## SPAC31A2.04c – Probable proteasome subunit beta type-4, Schizosaccharomyces pombe

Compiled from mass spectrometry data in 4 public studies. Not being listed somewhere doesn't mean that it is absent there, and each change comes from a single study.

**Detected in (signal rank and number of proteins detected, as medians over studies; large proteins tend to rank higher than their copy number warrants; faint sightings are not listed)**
  cultured cells | rank 1100 of 2400 (3 studies, 860 to 1200)

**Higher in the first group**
  thiamine (4 h, slp1 repression) vs 0 h [fission yeast p41-nmt1:slp1 cells grown in EMM]: 1.5x (n=4)
  thiamine (5 h, slp1 repression) vs 0 h [fission yeast p41-nmt1:slp1 cells grown in EMM]: 1.6x (n=4)
  thiamine (6 h, slp1 repression) vs 0 h [fission yeast p41-nmt1:slp1 cells grown in EMM]: 1.5x (n=4)
  phosphate-free medium for 8 h vs before starvation [Schizosaccharomyces pombe whole-cell lysates]: 1.9x
  phosphate-free medium for 12 h vs before starvation [Schizosaccharomyces pombe whole-cell lysates]: 1.9x
  phosphate-free medium for 24 h vs before starvation [Schizosaccharomyces pombe whole-cell lysates]: 2.2x